Neurospora crassa Heat shock protein hsp88 (hsp88)

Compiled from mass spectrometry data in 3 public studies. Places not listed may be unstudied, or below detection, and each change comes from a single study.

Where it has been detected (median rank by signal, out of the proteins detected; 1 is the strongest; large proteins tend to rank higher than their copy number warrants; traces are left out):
* conidia  no. 36 of 3600 (1 study)
* mycelium  no. 37 of 3600 (1 study)
* cultured cells  no. 52 of 3200 (2 studies, 29 to 75)